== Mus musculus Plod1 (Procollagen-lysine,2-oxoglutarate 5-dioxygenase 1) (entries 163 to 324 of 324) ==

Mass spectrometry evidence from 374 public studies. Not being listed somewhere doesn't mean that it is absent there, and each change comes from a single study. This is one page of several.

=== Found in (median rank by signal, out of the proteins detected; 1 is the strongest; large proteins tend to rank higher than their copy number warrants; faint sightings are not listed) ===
blastocyst  #2900 of 4400 (3 studies, 2700 to 3900)
bone marrow inflammatory monocytes  #3600 of 6700 (1 study)
hepatocytes  #3800 of 7100 (2 studies, 3700 to 4000)
muscle stem cells  #3500 of 5900 (2 studies, 3100 to 3900)
B16 cells  #3400 of 5600 (1 study)
cortical GFP-negative cells  #3100 of 4700 (1 study)
forearm bone  #3700 of 6400 (1 study)
spleen  #4200 of 7900 (6 studies, 2000 to 5500)
lung adenocarcinoma cells  #3600 of 5500 (1 study)
pancreatic cancer organoids  #3500 of 5100 (1 study)
dorsal root ganglion  #4300 of 7900 (3 studies, 2900 to 4900)
mammary xenograft tumor (Homo sapiens with Mus musculus)  #4500 of 8100 (1 study)
cerebral cortex  #4500 of 6800 (1 study)
MIN6 cells  #5200 of 8300 (1 study)
blood progenitor cells  #5300 of 8300 (1 study)
brain  #5700 of 9400 (3 studies, 1600 to 6500)

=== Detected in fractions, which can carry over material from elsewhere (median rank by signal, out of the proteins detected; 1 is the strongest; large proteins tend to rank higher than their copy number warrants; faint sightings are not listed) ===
cancer-associated fibroblasts, culture medium  #48 of 3400 (1 study)
Melan-a cells, culture medium  #51 of 850 (1 study)
Tm1 cells, culture medium  #55 of 940 (1 study)
bone marrow-derived macrophages, extracellular vesicles  #57 of 830 (1 study)
3T3-J2 fibroblasts, culture medium  #87 of 1100 (1 study)
Renca cells, extracellular vesicles  #78 of 840 (1 study)
pancreatic ductal adenocarcinoma cells, integrin adhesion complexes  #65 of 420 (1 study)
reprogrammed hepatocytes, culture medium  #140 of 1700 (1 study)
Engelbreth-Holm-Swarm sarcoma, extracellular matrix  #170 of 1600 (1 study)
prostate organoids, culture medium  #77 of 310 (1 study)
primary myoblasts, cytoplasm  #280 of 3800 (1 study)
cortical cultures, culture medium  #270 of 2500 (1 study)
embryonic fibroblasts, culture medium  #270 of 2300 (2 studies, 260 to 280)
bone marrow, membranes  #540 of 8900 (1 study)
RAW264.7 cells, culture medium  #170 of 680 (1 study)
C2C12 myotubes, culture medium  #250 of 1200 (1 study)
GT1-7 cells, light organelle pellet  #440 of 3500 (1 study)
embryonic fibroblasts, membranes  #450 of 3700 (1 study)
8661 pancreatic cancer cells, culture medium  #390 of 2600 (1 study)
GT1-7 cells, mitochondria  #470 of 3400 (1 study)
SCLC cells, extracellular vesicles  #390 of 2300 (1 study)
9091 pancreatic cancer cells, culture medium  #440 of 2700 (1 study)
embryonic fibroblasts, chromatin gradient fraction 4  #370 of 1900 (1 study)
fibroblasts, culture medium  #400 of 1900 (2 studies)
astrocytes, culture medium  #540 of 3400 (1 study)
embryonic fibroblasts, chromatin gradient fraction 2  #480 of 1900 (1 study)
brain endothelial cells, culture medium  #500 of 2000 (1 study)
hepatic stellate cells, membranes  #720 of 3900 (1 study)
J774 macrophages, light membranes  #650 of 3100 (1 study)
brown adipocytes, mitochondria  #680 of 3200 (1 study)
C2C12 cells, cytoplasm  #1200 of 6900 (1 study)
brain endothelial cells, extracellular vesicles  #1200 of 4900 (1 study)
small intestinal epithelial cells, membranes  #1400 of 6400 (1 study)
brain microvessels, microvascular fragments  #1700 of 9100 (1 study)
pancreas, soluble fraction  #1200 of 4000 (1 study)
MH-S cells, extracellular vesicles  #1200 of 4300 (1 study)
gonadal white adipocytes, culture medium  #1600 of 6900 (1 study)
C2C12 cells, nucleus  #1500 of 5800 (1 study)
mesothelial cells, membranes  #1600 of 6000 (1 study)

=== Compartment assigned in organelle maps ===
endoplasmic reticulum  cortical neurons, primary neurons, kidney, liver
endoplasmic reticulum and golgi apparatus  E14TG2a cells

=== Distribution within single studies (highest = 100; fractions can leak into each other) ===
liver 100, kidney 89, brain 53
subcutaneous white adipose tissue 100, gonadal adipose tissue 80, heart 76, lung 76, down to brain 15
sciatic nerve 100, paw skin 88, dorsal root ganglion 55, dorsal spinal cord 28
fractions of 4T1 cells: motile vesicles 100, blebbisomes 32, 2800 g pellet 25, small extracellular vesicles 16, down to large extracellular vesicles 11

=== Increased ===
low-quality vs standard-quality feeder layer, medium at 16 h [conditioned medium of lethally irradiated mouse 3T3-J2 fibroblast feeder cells]: 1.8× (n=3)
Lactobacillus reuteri lysate vs untreated, day 8 of differentiation [3T3-L1 adipocytes differentiated in culture]: 1.8× (n=4)
blastocyst vs full-grown oocyte [blastocysts from C57BL/6J female x PWK/PhJ male mice, cultured in vitro from 8-cell embryos vs full-grown oocytes of C57BL/6J female mice]: quantified only in Blastocyst (n=2)
5 days after Trypanosoma brucei brucei infection vs before infection, in control Black mice [blood plasma of C57BL/6 (Black) mice]: 6× (n=4)
5 days after Trypanosoma brucei brucei infection vs before infection, in haptoglobin-knockout mice [blood plasma of haptoglobin-knockout mice]: 20× (n=4)
Compound 27 Elovl1 inhibitor (5 days) vs vehicle [cytoplasmic fraction of bone marrow cells from INR leukemic mice co-cultured with bone marrow endothelial cells]: 1.7× (n=3)
Compound 27 Elovl1 inhibitor (7 days) vs vehicle [membrane fraction of bone marrow cells from INR leukemic mice co-cultured with bone marrow endothelial cells]: 1.7× (n=3)
Igf2 GGCT motif deletion vs wild type [C2C12 mouse myoblast cell lysates]: 1.7×
AICAR (0.5 mM, 6 h) vs untreated [conditioned serum-free medium of differentiated C2C12 myotubes]: 1.9× (n=5)
neonatal vs normal-hearing adult [cochleae of male BALB/c mice vs cochleae of adult male BALB/c mice]: quantified only in Neonate (n=3)
treated vs untreated [distal colon of mice]: 1.8× (n=8)
CYLD-deficient vs wild-type, day 3 of reprogramming [mouse embryonic fibroblasts and early iPSC colonies during reprogramming with Yamanaka factors]: 2× (n=3)
CYLD-deficient vs wild-type, day 4 of reprogramming [mouse embryonic fibroblasts and early iPSC colonies during reprogramming with Yamanaka factors]: 1.6× (n=3)
24 h of epiblast-like cell induction vs untreated [mouse embryonic stem cells (E14TG2a) differentiated towards epiblast-like cells]: 1.9× (n=4)
serum/LIF steady state vs 2iL ground state [mouse E14Tg2a embryonic stem cells]: 2.1× (n=3)
2iL to serum/LIF for 1 day vs 2iL [mouse E14Tg2a embryonic stem cells]: 1.7× (n=3)
2iL to serum/LIF for 3 days vs 2iL [mouse E14Tg2a embryonic stem cells]: 1.7× (n=3)
2iL to serum/LIF for 7 days vs 2iL [mouse E14Tg2a embryonic stem cells]: 3.2× (n=3)
PD0325901 only (CHIR99021 withdrawn) for 3 days vs 2iL [mouse E14Tg2a embryonic stem cells]: 1.7× (n=3)
AAV wild-type Rbm20 vs PBS, in wild-type mice [hearts of mice]: 1.5× (n=4)
extracellular lipid IVa vs extracellular Kdo2-lipid A (1 ng/mL, 24 h) [immortalized bone-marrow-derived macrophages from mice]: 1.5× (n=3)
ischemia-reperfusion injury vs sham, both on control diet [kidney of male mice]: 1.6× (n=3)
ischemia-reperfusion injury vs sham, both on methionine-deprived diet [kidney of male mice]: 1.7× (n=3)
DEN-induced tumor vs saline-treated liver [mitochondria isolated from liver of adult C3H/HeJ mice]: 36× (n=8)
DEN-induced tumor vs nontumor tissue of DEN-treated mice [mitochondria isolated from liver of adult C3H/HeJ mice]: 23× (n=9)
hepatocyte-specific HyD-LIR-Venus expression (Alb-Cre) vs HyD-LIR flox/flox control without Cre [livers of 5-week-old HyD-LIR flox/flox mice]: 2.1×
CDAHFD vs regular chow [liver of mice]: 1.9× (n=6)
CCl4 vs olive oil control [liver of male C57BL/6 mice]: 1.5× (n=3)
advanced NASH (fibrotic) vs normal [liver of mice]: 1.6× (n=8)
fast food-mimicking diet vs low-fat diet, both at 22 °C for 16 weeks [liver of adult male mice]: 1.6× (n=6)
fast food-mimicking diet vs low-fat diet, both at 22 °C for 24 weeks [liver of adult male mice]: 1.6× (n=6)
bleomycin-induced fibrosis at day 28 vs healthy day 0 [lung tissue of mice]: 1.6× (n=4)
bleomycin vs saline, in Vcan heterozygous mice [lung tissue of mice]: 3.3× (n=3)
Ba-EVs (periodontitis model) vs control EVs [extracellular vesicles from mouse macrophage cultures]: 1.9× (n=3)
4F mini-oocytes (day 21) vs in vivo fully grown oocytes [oocyte-like cells (mini-oocytes) induced in culture from mouse embryonic stem cells vs fully grown oocytes collected from ovaries of mice]: 1.8× (n=3)
8F mini-oocytes (day 21) vs in vivo fully grown oocytes [oocyte-like cells (mini-oocytes) induced in culture from mouse embryonic stem cells vs fully grown oocytes collected from ovaries of mice]: 1.9× (n=3)
anoxia vs normoxia, both in soft collagen matrix [NIH 3T3 mouse fibroblasts embedded in 3D collagen type I matrices]: 1.9× (n=3)
anoxia vs normoxia, both in stiff collagen matrix [NIH 3T3 mouse fibroblasts embedded in 3D collagen type I matrices]: 1.6× (n=3)
cerulein-induced acute pancreatitis vs sham [pancreas of mice]: 1.8× (n=6)
treated vs untreated [proximal colon of mice]: 1.6× (n=8)
high-fat diet, L-NAME and chronic hypoxia vs standard chow diet [right ventricle of adult mice]: 1.6× (n=4)
smooth muscle-specific LRP1 knockout vs wild type [superior mesenteric artery of 14-week-old mice]: 2.1× (n=4)
high-fat diet vs control diet [visceral white adipose tissue of adult male C57BL/6 mice]: 1.9× (n=6)

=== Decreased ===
trametinib plus nintedanib (3 days) vs untreated [secreted proteins in concentrated culture supernatant of mouse 9091 pancreatic cancer cells]: 4.3× (n=3)
trametinib plus nintedanib (7 days) vs untreated [secreted proteins in concentrated culture supernatant of mouse 9091 pancreatic cancer cells]: 4.4× (n=3)
day 17 vs day 15 [amniotic fluid of mouse fetuses]: 4.8× (n=3)
day 17 vs day 11 [amniotic fluid of mouse fetuses]: 7× (n=3)
CPT1 inhibitor vs none, both under mTOR inhibitor for 5 days [single pre-implantation mouse embryos]: 2.1× (n=4)
FOXO inhibitor vs none, both with L-carnitine under mTOR inhibitor for 5 days [single pre-implantation mouse embryos]: 1.7× (n=5)
LPS (24 h) vs untreated, wild type [bone marrow-derived macrophages from mice]: 2.5× (n=3)
LPS (48 h) vs untreated, wild type [bone marrow-derived macrophages from mice]: 2.3× (n=3)
oxaliplatin (50 uM, 48 h) vs vehicle [cultured dorsal root ganglion explants of adult wild-type mice]: 2× (n=4)
oxaliplatin (25 uM, 48 h) vs vehicle [cultured dorsal root ganglion explants of adult wild-type mice]: 1.8× (n=4)
2i + LIF medium vs serum + LIF medium [46C mouse embryonic stem cells]: 1.8× (n=2)
Lsd1 knockout vs wild type [mouse CCE embryonic stem cells]: 1.4× (n=4)
48 h vs 0 h [mouse embryonic stem cell-derived gastruloids]: 2× (n=3)
72 h vs 0 h [mouse embryonic stem cell-derived gastruloids]: 6.2× (n=3)
96 h vs 0 h [mouse embryonic stem cell-derived gastruloids]: 4.7× (n=3)
medium from Atg7 knockout adipocytes vs medium from wild type adipocytes, both on high-fat diet [medium conditioned for 24 h by gonadal white adipose tissue adipocytes from high-fat-diet-fed mice]: 1.8× (n=4)
LPS (24 h) vs untreated, in wild type cells [immortalized adult-derived mouse microglial (IMG) cells]: 2.2× (n=3)
LPS (24 h) vs untreated, in Kdm5b knockout cells [immortalized adult-derived mouse microglial (IMG) cells]: 2.8× (n=3)
extracellular Kdo2-lipid A (1 ng/mL, 24 h) vs untreated [immortalized bone-marrow-derived macrophages from mice]: 1.6× (n=3)
Pam3CSK4 priming then transfected Kdo2-lipid A vs untreated [immortalized bone-marrow-derived macrophages from mice]: 1.5× (n=3)
Coxiella burnetii infection vs uninfected [extracellular vesicles from J774 mouse macrophage cultures]: 1.7×
4 weeks vs 1 week of age [kidney of C57BL/6J mice]: 2.7× (n=10)
ethanol vs untreated, in Bbs4 knockout cells [mouse kidney medullary (KM) cells]: 2.6× (n=3)
NPLC0393 vs no NPLC0393, both with CCl4 [liver of male C57BL/6 mice]: 1.3× (n=3)
4 weeks vs 1 week of age [liver of C57BL/6J mice]: 2× (n=10)
450 mOsm/l medium vs 350 mOsm/l control, both at 37 °C [quiescent primary lung fibroblasts from mice, grown to confluence in culture]: 1.3× (n=2)
poly(I:C) (10 µg/ml, 24 h) vs untrained [macrophages differentiated in culture from mouse Hoxb8 progenitors with M-CSF]: 1.6× (n=4)
low arginine vs normal arginine medium, both with DMSO [mouse MBEC4 brain microvascular endothelial cells]: 1.6× (n=3)
low arginine vs normal arginine medium, both with GCN2iB [mouse MBEC4 brain microvascular endothelial cells]: 1.6× (n=3)
EVs from cytokine-treated cells vs EVs from untreated cells [small extracellular vesicles secreted by mouse MIN6 beta cells]: quantified only in control EVs (n=3)
monocytic MDSC vs TAM [purified monocytic myeloid-derived suppressor cells differentiated ex vivo from bone marrow of C57BL/6 mice vs ex vivo differentiated bone marrow-derived myeloid cells of C57BL/6 mice cultured in B16F0-MCSF conditioned medium]: 8× (n=3)
E15.5 vs E14 [neocortex lysate of CD-1 mice]: 1.6× (n=3)
valinomycin vs vehicle [mouse NIH-3T3 fibroblasts]: 5.3× (n=3)
cycloheximide vs control [mouse NIH/3T3 fibroblasts]: 2.6× (n=4)
14-week-old vs 4-week-old females [paw skin (dermis and epidermis) of C57BL/6J mice]: 2.4× (n=4)
siRNA knockdown vs negative control siRNA [cultured NG2-positive pericytes from mouse skin]: 1.6× (n=3)
14-week-old vs 4-week-old females [sciatic nerve of C57BL/6J mice]: 2.3× (n=3)
old vs young [back skin of mice]: 1.7× (n=4)
zygotene vs leptotene spermatocytes [sorted male germ cells from mouse testis]: 3.9× (n=3)
early pachytene vs zygotene spermatocytes [sorted male germ cells from mouse testis]: 3.1× (n=3)
retinoic acid (36 h) vs untreated [in vitro cultured undifferentiated spermatogonia from mouse testis]: 1.4× (n=3)
4 weeks vs 1 week of age [spleen of C57BL/6J mice]: 1.8× (n=10)

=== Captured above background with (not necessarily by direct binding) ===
Twinkle-K320E-APEX2 vs empty vector [APEX2 proximity-labelling streptavidin pull-downs from mouse C2C12 myoblasts]: 2.2× (n=3)
TRF2 ChIP vs IgG ChIP [ChIP pull-downs of crosslinked chromatin from mouse R1E embryonic stem cells]: quantified only in TRF2 ChIP (n=4)
Biotin-pd7SK pull-down vs scrambled Biotin-scr control [streptavidin pull-downs with biotinylated RNA oligonucleotides from lysate of mouse NSC-34 cells]: 3.1× (n=3)

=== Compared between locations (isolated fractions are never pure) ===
MoVes vs small EVs [extracellular vesicles from mouse 4T1 breast cancer cells]: 6.9× higher (n=3)
MoVes vs large EVs [extracellular vesicles from mouse 4T1 breast cancer cells]: 8× higher (n=3)
brain capillary fraction vs whole brain lysate [Mus musculus]: 7.5× higher (n=4)
isolated brain endothelial cells vs full brain tissue [Mus musculus]: 78× higher (n=4)
kidney vs brain [Mus musculus]: 1.6× higher (n=2)
left atrium vs left ventricle [heart tissue of mice]: 1.7× higher (n=3)
liver vs brain [Mus musculus]: 1.9× higher (n=2)
lung vs liver, ZT7 [Mus musculus nuclear extract]: 4.5× higher (n=3)
nucleus vs whole cell input [mouse neural stem cells]: 1.8× higher (n=4)
nucleus vs cytosol [mouse neural stem cells]: 1.9× higher (n=4)
podocytes vs endothelial cells [Mus musculus]: 1.5× lower (n=5)
tendon vs central muscle [soleus muscle of mice, dissected into parts]: quantified only in tendon (n=4)
tendon vs muscle-tendon junction [soleus muscle of mice, dissected into parts]: 3.3× higher (n=4)